rspA – Starvation-sensing protein RspA in Escherichia coli

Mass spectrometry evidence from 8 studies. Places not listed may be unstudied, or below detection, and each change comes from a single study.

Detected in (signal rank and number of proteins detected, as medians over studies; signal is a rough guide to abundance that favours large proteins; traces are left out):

cultured cells: no. 1300 of 2300 (7 studies, 860 to 1600)

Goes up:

Escherichia coli K-12 cells | editing-deficient IleRS vs wild-type IleRS, both with clpB deletion and no added amino acid | 13× (n=4)
Escherichia coli K-12 cells | editing-deficient IleRS vs wild-type IleRS, both with clpB deletion and valine added | 11× (n=4)
Escherichia coli K-12 cells | editing-deficient IleRS vs wild-type IleRS, both with clpB deletion and norvaline added | quantified only in ed dclpB Nva (n=4)
uropathogenic Escherichia coli CFT073 cells grown in MOPS glucose minimal medium | aerobic vs anaerobic growth, wild type | 1.6× (n=3)
Escherichia coli ATCC 25922 grown to early stationary phase in Mueller-Hinton broth | nitroxoline-resistant mutant M1 vs wild type | 1.6× (n=4)
engineered formatotrophic Escherichia coli K4 strains carrying the mevalonate pathway plasmid | evolved K4Me1 vs K4e parental strain, during mevalonate production | 8.8× (n=4)
engineered formatotrophic Escherichia coli K4 strains carrying the mevalonate pathway plasmid | evolved K4Me2 vs K4e parental strain, during mevalonate production | 3× (n=4)
engineered formatotrophic Escherichia coli K4 strains | evolved K4Me1 vs K4e parental strain | 2.8× (n=3)

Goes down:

Escherichia coli ATCC 25922 grown to early stationary phase in Mueller-Hinton broth | nitroxoline-resistant mutant M10 vs wild type | 1.7× (n=4)